== AMPD2 – AMP deaminase 2 in Homo sapiens (entries 1 to 288 of 866) ==

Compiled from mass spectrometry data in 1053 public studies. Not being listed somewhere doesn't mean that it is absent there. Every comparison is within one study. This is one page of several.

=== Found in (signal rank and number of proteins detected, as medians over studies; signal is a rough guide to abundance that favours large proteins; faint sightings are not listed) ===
• KURAMOCHI cells — no. 230 of 5100 (1 study)
• OVSAHO cells — no. 260 of 5000 (1 study)
• SaOS-2 cells — no. 360 of 7000 (1 study)
• NCI-H838 cells — no. 280 of 3100 (1 study)
• ES-2 cells — no. 350 of 4800 (1 study)
• choroid plexus organoids — no. 430 of 6300 (1 study)
• HFFF2 cells — no. 460 of 6700 (1 study)
• iPSC-derived retinal pigment epithelium — no. 510 of 7600 (1 study)
• renal proximal tubular epithelial cells (Homo sapiens with BK polyomavirus) — no. 540 of 7500 (1 study)
• renal proximal tubular epithelial cells — no. 550 of 7500 (1 study)
• platelets — no. 370 of 3100 (7 studies, 220 to 500)
• blood platelets — no. 350 of 2600 (4 studies, 280 to 390)
• pancreatic neuroendocrine neoplasm — no. 570 of 7000 (1 study)
• IGROV1 cells — no. 500 of 5200 (1 study)
• paraganglioma — no. 430 of 3500 (1 study)
• brain organoids (Homo sapiens with Oropouche virus) — no. 560 of 5200 (1 study)
• GSC456 glioblastoma stem cells — no. 680 of 7000 (1 study)
• CA1 region of hippocampus — no. 610 of 5300 (1 study)
• CHME3 cells — no. 530 of 3800 (1 study)
• HFFF2 cells (Homo sapiens with Human betaherpesvirus 5) — no. 720 of 6800 (1 study)
• lentoid bodies — no. 810 of 8700 (1 study)
• fibroblasts (Homo sapiens with Murine respirovirus) — no. 750 of 7300 (1 study)
• melanoma — no. 750 of 7300 (3 studies, 700 to 2700)
• articular chondrocytes — no. 750 of 7200 (1 study)
• placenta barrier model — no. 740 of 7000 (1 study)
• mesangial cells — no. 740 of 6800 (1 study)
• substantia nigra — no. 680 of 4800 (3 studies, 410 to 710)
• iPSC-derived dopaminergic neurons — no. 920 of 8800 (1 study)
• head and neck squamous cell carcinoma tumor — no. 940 of 9200 (1 study)
• entorhinal cortex — no. 680 of 4800 (1 study)
• Purkinje cells — no. 600 of 3400 (1 study)
• RD cells (Homo sapiens with Enterovirus A71) — no. 530 of 2600 (1 study)
• 1BR3-hTERT cells — no. 920 of 7400 (1 study)
• anus — no. 540 of 2600 (1 study)
• HEL92.1.7 cells — no. 820 of 5800 (1 study)
• thrombus — no. 450 of 1800 (2 studies, 390 to 520)
• SK-MEL-2 cells — no. 890 of 6600 (1 study)
• A-498 cells — no. 820 of 5300 (2 studies, 490 to 1100)
• intermediate monocytes — no. 740 of 4100 (1 study)
• LNCaP AI cells — no. 960 of 6700 (1 study)
• HK-2 cells (Homo sapiens with Severe acute respiratory syndrome coronavirus 2) — no. 780 of 4300 (1 study)
• NB1 cells — no. 1100 of 8300 (2 studies, 610 to 1500)
• PSN1 cells — no. 1100 of 8900 (1 study)
• WM239A cells — no. 1000 of 7200 (1 study)
• Hs 578T cells — no. 920 of 5600 (2 studies, 280 to 1600)
• iPSC-derived microglia — no. 990 of 6500 (3 studies, 980 to 1200)
• cartilage chondrocytes — no. 690 of 3100 (1 study)
• pancreatic islets — no. 860 of 4700 (3 studies, 420 to 2000)
• neuroblastoma cells — no. 790 of 3800 (1 study)
• A673 cells — no. 980 of 5900 (2 studies, 540 to 1400)
• U2OS cells — no. 920 of 5200 (18 studies, middle half 690 to 1400)
• CaOV3 cells — no. 920 of 5000 (1 study)
• NIH:OVCAR-3 cells — no. 920 of 4900 (1 study)
• BT-549 cells — no. 1100 of 7000 (3 studies, 900 to 1100)
• CD4+CCR6+ T cells — no. 930 of 5000 (1 study)
• T-ALL cells — no. 1100 of 7500 (1 study)
• lymphoma cell lines — no. 1300 of 9100 (1 study)
• HFFF-TERT fibroblasts — no. 1100 of 6900 (2 studies, 1000 to 1200)
• SK-N-BE(2) cells (Homo sapiens with Human alphaherpesvirus 3) — no. 1000 of 5600 (1 study)
• DAOY cells — no. 1000 of 5900 (2 studies, 940 to 1100)
• SK-N-BE(2) cells — no. 1100 of 6600 (2 studies, 930 to 1300)
• perirhinal cortex — no. 950 of 4900 (1 study)
• iPSC-derived astrocytes (Homo sapiens with JC polyomavirus) — no. 1200 of 7600 (1 study)
• MD55A3 cells — no. 1200 of 7700 (1 study)
• cancer-associated fibroblasts — no. 1100 of 6700 (2 studies, 1000 to 1200)
• NALM-6 cells — no. 1200 of 8100 (1 study)
• giant cell tumor of bone cells — no. 1200 of 7000 (1 study)
• HFFF-TERT fibroblasts (Homo sapiens with Vaccinia virus) — no. 1200 of 6900 (2 studies, 980 to 1300)
• 1321N1 cells — no. 1500 of 11000 (1 study)
• hippocampal graft (Homo sapiens with Mus musculus) — no. 1200 of 7600 (1 study)
• NCH82 cells — no. 720 of 2600 (1 study)
• SW1463 cells — no. 1300 of 8600 (1 study)
• CD34+ hematopoietic stem/progenitor cells — no. 1200 of 7000 (1 study)
• NCI-H929 cells — no. 1300 of 8500 (1 study)
• SNU-387 cells — no. 1100 of 6300 (2 studies, 710 to 1600)
• bone marrow mesenchymal stem cells — no. 1100 of 5500 (2 studies, 850 to 1300)
• BJ-5ta cells — no. 1200 of 6400 (1 study)
• HFFF-TERT fibroblasts (Homo sapiens with Human betaherpesvirus 5) — no. 1200 of 7000 (2 studies)
• prefrontal cortex — no. 1000 of 5100 (2 studies, 800 to 1300)
• blood neutrophils — no. 910 of 3900 (8 studies, middle half 840 to 1100)
• SK-MEL-28 cells — no. 1200 of 7000 (2 studies, 830 to 1600)
• HFFF-TERT fibroblasts (Homo sapiens with human cytomegalovirus) — no. 1300 of 7300 (1 study)
• neutrophils — no. 820 of 3100 (4 studies, 580 to 1500)
• differentiated neural progenitor cells — no. 1100 of 5900 (1 study)
• JJN-3 cells — no. 1400 of 8400 (1 study)
• osteosarcoma cells — no. 1300 of 7100 (1 study)
• RD cells — no. 1300 of 7700 (2 studies, 1300 to 1400)
• KBM-7 cells — no. 1300 of 7500 (1 study)
• pancreatic β-like cell spheroids — no. 740 of 2400 (1 study)
• pancreas — no. 1100 of 5400 (4 studies, 600 to 2200)
• ARPE-19 cells — no. 1200 of 6600 (2 studies, 910 to 1600)
• retinal pigment epithelium — no. 1300 of 7100 (1 study)
• IMR-90 cells — no. 1300 of 7500 (1 study)
• cancer cell lines — no. 1300 of 6900 (2 studies, 1100 to 1400)
• 786-O cells — no. 530 of 1200 (2 studies, 65 to 1000)
• A2780 cells — no. 1300 of 7300 (3 studies, 430 to 1400)
• KG-1 cells — no. 1200 of 6000 (1 study)
• pericytes — no. 1300 of 6500 (1 study)
• ovarian clear cell carcinoma cells — no. 1200 of 6100 (1 study)
• SKM-1 cells — no. 1200 of 6000 (1 study)
• iPSC-derived cortical neurons — no. 1200 of 5500 (2 studies, 470 to 1800)
• medulloblastoma tumor — no. 1400 of 8300 (1 study)
• tumor — no. 1200 of 6200 (1 study)
• glioblastoma cells — no. 1300 of 6800 (4 studies, 830 to 1900)
• spleen — no. 900 of 3200 (1 study)
• kidney tubular epithelial cells — no. 1500 of 9200 (1 study)
• blood outgrowth endothelial cells — no. 1500 of 8300 (1 study)
• fibroblasts — no. 1300 of 6800 (5 studies, 720 to 2900)
• valve interstitial cells — no. 1400 of 7600 (1 study)
• dentate gyrus — no. 1100 of 4900 (1 study)
• MEG-01 cells — no. 1400 of 7300 (2 studies, 970 to 1800)
• LS180 cells — no. 1700 of 11000 (1 study)
• LP-1 cells — no. 1500 of 8100 (1 study)
• oocytes — no. 720 of 1900 (1 study)
• iPSC-derived neural cells — no. 1500 of 8300 (1 study)
• pericytes (Homo sapiens with Human immunodeficiency virus 1 with Severe acute respiratory syndrome coronavirus 2) — no. 1300 of 6500 (1 study)
• mature monocyte-derived dendritic cells (Homo sapiens with human herpesvirus 1) — no. 1000 of 3800 (1 study)
• KCNR cells — no. 1500 of 8700 (1 study)
• synovial fibroblasts — no. 1300 of 6000 (1 study)
• U1 cells (Homo sapiens with Human immunodeficiency virus 1) — no. 1300 of 6400 (1 study)
• iPSC-derived astrocytes — no. 1400 of 6900 (3 studies, 1200 to 1800)
• embryoid bodies — no. 1400 of 7200 (1 study)
• BT-20 cells — no. 1300 of 6000 (2 studies, 680 to 1900)
• JHOC-5 cells — no. 1400 of 6900 (2 studies, 550 to 2200)
• KG-1a cells — no. 1300 of 6000 (1 study)
• cortical organoids — no. 1200 of 4900 (4 studies, 910 to 1400)
• LPS141 cells — no. 1400 of 6600 (1 study)
• SK-N-SH cells (Homo sapiens with Severe acute respiratory syndrome coronavirus 2) — no. 1200 of 4600 (1 study)
• iris — no. 890 of 2800 (1 study)
• SET-2 cells — no. 1300 of 5900 (1 study)
• aortic endothelial cells — no. 1600 of 8600 (1 study)
• midbrain organoids — no. 1100 of 4400 (2 studies, 660 to 1600)
• MCF7 and T47D cells — no. 1500 of 7400 (1 study)
• UT-7 cells — no. 1300 of 5900 (1 study)
• monocytes — no. 1000 of 3400 (2 studies, 620 to 1400)
• monocyte-derived dendritic cells — no. 790 of 2100 (1 study)
• RCC4 cells — no. 1400 of 6300 (1 study)
• pericytes (Homo sapiens with Severe acute respiratory syndrome coronavirus 2) — no. 1400 of 6500 (1 study)
• frontal cortex — no. 1100 of 4100 (3 studies, 990 to 1900)
• liver endothelial cells — no. 1600 of 8400 (1 study)
• ME-1 cells — no. 1300 of 5800 (1 study)
• mesenchymal stem cells — no. 1400 of 6300 (3 studies, 1100 to 1800)
• synovial membrane — no. 1500 of 7000 (1 study)
• Kasumi-1 cells — no. 1200 of 4500 (3 studies, 440 to 1600)
• monocyte-derived mature dendritic cells (Homo sapiens with Human alphaherpesvirus 1) — no. 1100 of 3900 (1 study)
• Huh7 cells (Homo sapiens with SARS coronavirus) — no. 1400 of 6500 (1 study)
• skull — no. 1200 of 4200 (2 studies, 810 to 1500)
• HEK293T cells (Homo sapiens with Human immunodeficiency virus 2) — no. 510 of 820 (1 study)
• SNU-423 cells — no. 1500 of 6600 (1 study)
• SK-N-BE(2)-C cells — no. 1200 of 4700 (1 study)
• temporal cortex — no. 1200 of 4800 (2 studies, 1100 to 1400)
• urothelial cells — no. 1600 of 7500 (1 study)
• SiHa cells (Homo sapiens with Human papillomavirus type 16) — no. 1100 of 3900 (1 study)
• dermal fibroblasts — no. 1400 of 5700 (9 studies, middle half 880 to 1500)
• MFM223 and MDA-MB-231 cells — no. 1500 of 6900 (1 study)
• cholangiocytes — no. 1600 of 7500 (1 study)
• SW1710 cells — no. 930 of 2500 (1 study)
• Mast97 cells — no. 1700 of 8700 (1 study)
• brain endothelial cells — no. 1700 of 8500 (1 study)
• VL-17A cells — no. 1400 of 6100 (1 study)
• myoblasts — no. 1100 of 3400 (1 study)
• ReN-derived astrocytes — no. 900 of 2300 (1 study)
• craniopharyngioma — no. 1100 of 3600 (1 study)
• H226 cells — no. 1000 of 3100 (1 study)
• Huh7 cells — no. 1600 of 7400 (9 studies, middle half 1300 to 2000)
• KM12L4a cells — no. 1400 of 5600 (1 study)
• myoblasts (Homo sapiens with Zika virus) — no. 1100 of 3300 (1 study)
• LGG275 astrocytoma cells — no. 1400 of 5300 (1 study)
• pleura — no. 1400 of 5500 (1 study)
• urothelial cells (Homo sapiens with BK polyomavirus) — no. 1600 of 7500 (1 study)
• 3D bone model — no. 1100 of 3300 (1 study)
• primary hepatocytes — no. 1400 of 5400 (2 studies, 890 to 1900)
• kidney endothelial cells — no. 1700 of 8500 (1 study)
• hepatic stellate cells — no. 1500 of 6400 (1 study)
• QBI-293 cells — no. 1600 of 7000 (1 study)
• osteoblasts — no. 1600 of 7100 (1 study)
• hippocampus — no. 1200 of 4200 (3 studies, 610 to 1500)
• TEX cells — no. 1600 of 6800 (1 study)
• lung endothelial cells — no. 1800 of 8500 (1 study)
• H1792 cells — no. 1000 of 2900 (1 study)
• T24 cells — no. 1500 of 6100 (2 studies, 680 to 2300)
• H1299 cells — no. 1600 of 7300 (3 studies, 1200 to 1900)
• MNT-1 cells — no. 1500 of 5800 (2 studies, 1300 to 1600)
• peripheral blood mononuclear cells — no. 1500 of 5900 (5 studies, 430 to 2300)
• mobilized peripheral blood CD34+ cells — no. 1800 of 8300 (1 study)
• 2-cell embryo — no. 1500 of 6100 (1 study)
• peripheral blood leukocytes — no. 1200 of 4100 (1 study)
• cardiac endothelial cells — no. 1800 of 8400 (1 study)
• SH-SY5Y cells — no. 1700 of 7500 (13 studies, middle half 1200 to 2000)
• HEK293T cells (Homo sapiens with Human immunodeficiency virus 1) — no. 550 of 800 (1 study)
• memory T cells — no. 1500 of 5500 (1 study)
• white matter — no. 1400 of 5200 (2 studies, 1000 to 1800)
• monocyte-derived mature dendritic cells — no. 1200 of 3900 (1 study)
• kidney cortex — no. 1200 of 3600 (2 studies, 570 to 1800)
• OV81.2 cells — no. 1700 of 7200 (1 study)
• pelvis bone marrow — no. 1500 of 5500 (1 study)
• SUM159PT cells — no. 1500 of 5600 (5 studies, 1200 to 2700)
• RKO cells — no. 1500 of 5600 (8 studies, middle half 1100 to 2000)
• OECM-1 cells — no. 1600 of 6700 (1 study)
• olfactory bulb — no. 1100 of 3000 (2 studies)
• NBL-S cells — no. 1200 of 3900 (1 study)
• B cells — no. 1400 of 4900 (2 studies, 940 to 1900)
• HFF-1 cells — no. 1400 of 4700 (4 studies, 1200 to 1800)
• MRC-5 cells — no. 1200 of 3500 (1 study)
• DKFZ-BT40 cells — no. 1500 of 5600 (1 study)
• iPSC-derived neurons — no. 1700 of 6800 (4 studies, 700 to 2700)
• monocyte-derived mature dendritic cells (Homo sapiens with Human alphaherpesvirus 2) — no. 1300 of 3900 (1 study)
• A431/CCKBR cells — no. 1200 of 3500 (1 study)
• HT-1080 cells — no. 1400 of 5000 (5 studies, 1200 to 2000)
• MAST109 cells — no. 1900 of 8700 (1 study)
• bone marrow mesenchymal stromal cells — no. 1400 of 4800 (2 studies, 1100 to 1700)
• umbilical vein endothelial cells — no. 1600 of 5900 (3 studies, 1200 to 3300)
• BT40 cells — no. 1400 of 4600 (1 study)
• medulloblastoma — no. 1800 of 7700 (2 studies, 1400 to 2200)
• dermal microvascular endothelial cells — no. 1700 of 6700 (2 studies, 1300 to 2000)
• skull bone marrow — no. 1400 of 4300 (1 study)
• pancreatic tumor — no. 1800 of 7600 (3 studies, 1600 to 2300)
• HUVEC-CS cells — no. 1600 of 5900 (1 study)
• Flp-In 293 cells — no. 1800 of 7700 (1 study)
• ovarian tumor — no. 1800 of 7300 (3 studies, 1700 to 2700)
• cultured cancer cells — no. 1900 of 8300 (1 study)
• naive T cells — no. 1500 of 5400 (1 study)
• H460 cells — no. 1700 of 6500 (1 study)
• HCCLM3 cells — no. 1600 of 5800 (1 study)
• premotor cortex — no. 1300 of 3700 (1 study)
• brain — no. 1400 of 4700 (5 studies, 590 to 1900)
• HFF-1 cells (Homo sapiens with Monkeypox virus) — no. 1200 of 3000 (1 study)
• adrenal gland — no. 1800 of 6900 (2 studies, 1100 to 2400)
• mature monocyte-derived dendritic cells — no. 1300 of 3800 (1 study)
• iPSC-derived midbrain dopaminergic neurons — no. 1700 of 6800 (2 studies, 1700 to 1800)
• NCI-H23 cells — no. 1600 of 5400 (2 studies, 1400 to 1700)
• RPTEC/TERT1 cells — no. 1200 of 3300 (2 studies, 880 to 1600)
• iPSC-derived cardioids — no. 1400 of 4600 (1 study)
• Huh7 cells (Homo sapiens with MERS coronavirus) — no. 1800 of 6900 (1 study)
• HEL cells — no. 1600 of 5500 (1 study)
• aortic smooth muscle cells — no. 1600 of 5300 (1 study)
• HD-MB03 cells — no. 1400 of 4300 (2 studies, 1100 to 1700)
• HaCaT cells (Homo sapiens with Human alphaherpesvirus 1) — no. 1800 of 6600 (1 study)
• endothelial colony forming cells — no. 2000 of 8300 (1 study)
• U251 cells — no. 1800 of 6600 (2 studies, 1600 to 1900)
• middle temporal gyrus — no. 1200 of 3200 (1 study)
• mature monocyte-derived dendritic cells (Homo sapiens with human herpesvirus 2) — no. 1300 of 3800 (1 study)
• pelvis — no. 1600 of 5400 (1 study)
• SK-BR-3 cells — no. 1600 of 5700 (2 studies, 1200 to 2100)
• GAMG cells — no. 1800 of 7000 (2 studies)
• Ewing sarcoma xenograft tumors (Homo sapiens with Mus musculus) — no. 1600 of 5600 (1 study)
• brainstem — no. 1400 of 4000 (1 study)
• fibroblasts (Homo sapiens with human cytomegalovirus) — no. 1800 of 6600 (1 study)
• RPE1 cells — no. 1500 of 4600 (3 studies, 1300 to 2600)
• sensorimotor cortex — no. 1300 of 3200 (1 study)
• KM12SM cells — no. 1800 of 6700 (1 study)
• OCI-AML2 cells — no. 1600 of 5200 (2 studies, 1300 to 1900)
• leukemic stem/progenitor cells — no. 2000 of 7800 (1 study)
• U-87 MG cells — no. 1600 of 5200 (4 studies, 110 to 2300)
• HEK293 cells — no. 1800 of 6800 (36 studies, middle half 1600 to 2500)
• cerebral cortex — no. 1700 of 5500 (5 studies, 1400 to 1900)
• brain microvascular endothelial cells — no. 1600 of 4900 (5 studies, 1300 to 1800)
• astrocytes — no. 1500 of 4800 (2 studies, 870 to 2200)
• neural stem cells — no. 2000 of 8400 (2 studies, 1600 to 2500)
• NB4 cells — no. 1600 of 4900 (2 studies, 1300 to 1800)
• HL-60 cells — no. 1600 of 5400 (5 studies, 870 to 3100)
• liver spheroids — no. 1700 of 5900 (1 study)
• iPSC-derived neuronal cells — no. 2000 of 7600 (1 study)
• D283 Med cells — no. 2200 of 9600 (1 study)
• interventricular septum — no. 1700 of 5400 (1 study)
• occipital artery — no. 1500 of 4200 (1 study)
• Ewing sarcoma cells — no. 1900 of 7300 (1 study)
• germinal vesicle oocytes — no. 1800 of 6000 (1 study)
• SCC13 cells — no. 1500 of 4400 (1 study)
• ERα-CALUX cells — no. 1600 of 4700 (1 study)
• K562 cells — no. 1800 of 6100 (21 studies, middle half 1400 to 2100)
• THP-1 macrophages (Homo sapiens with Vaccinia virus) — no. 1900 of 7200 (1 study)
• Jurkat cells — no. 1800 of 6200 (15 studies, middle half 1400 to 2100)
• telencephalic organoids — no. 1700 of 5900 (1 study)
• macrophages — no. 1400 of 3600 (2 studies, 860 to 1900)
• UM-UC-3 cells — no. 1500 of 4100 (2 studies, 1100 to 1900)
• SW1990 cells — no. 1900 of 7000 (1 study)
• MDA-MB-468 cells — no. 1800 of 6200 (4 studies, 1500 to 2500)
• MDA-MB-231 cells — no. 1600 of 5000 (28 studies, middle half 1200 to 2300)
• LM3 cells — no. 1700 of 5300 (1 study)
• HEK293A cells — no. 1500 of 4400 (1 study)
• 293T cells (Homo sapiens with Severe acute respiratory syndrome coronavirus 2) — no. 2000 of 7600 (1 study)
• hTERT RPE-1 cells — no. 2000 of 7100 (3 studies, 1700 to 2200)
• induced neurons — no. 1900 of 6700 (4 studies, 1400 to 3000)
• HEK293 Flp-In cells — no. 2100 of 8400 (1 study)
• HAP1 cells — no. 2000 of 7100 (10 studies, middle half 1800 to 2300)
• BE(2)-C cells — no. 1700 of 5400 (2 studies, 1400 to 2000)
• UPMM3 cells — no. 1300 of 3200 (1 study)